Title: PDE8B, High affinity cAMP-specific and IBMX-insensitive 3',5'-cyclic phosphodiesterase 8B in Homo sapiens [O95263]

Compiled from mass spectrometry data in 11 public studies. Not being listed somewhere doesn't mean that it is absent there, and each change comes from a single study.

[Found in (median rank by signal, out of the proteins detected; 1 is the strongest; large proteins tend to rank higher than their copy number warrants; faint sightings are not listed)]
- KM12C cells  #2800 of 6800 (1 study)
- cerebral cortex  #2800 of 5600 (1 study)
- KM12SM cells  #3100 of 6700 (1 study)
- prefrontal cortex  #3500 of 8500 (1 study)
- 22Rv1 cells  #3200 of 5100 (1 study)
- KM12L4a cells  #3500 of 5600 (1 study)
- sperm  #4000 of 6800 (2 studies, 3200 to 4900)
- SW620 cells  #4500 of 6800 (1 study)
- LM2 cells  #4700 of 7100 (1 study)
- SK-MEL-28 cells  #7300 of 11000 (1 study)
- MDA-MB-468 cells  #7300 of 11000 (1 study)

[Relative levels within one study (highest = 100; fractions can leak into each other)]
- SK-BR-3 cells 100, HCC70 cells 86, HCC1187 cells 82, HCC1569 cells 69, down to MCF7 cells 26

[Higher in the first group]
- adrenocortical tumour vs normal adrenal tissue — adrenal gland tissue from children — 1.8x (n=32)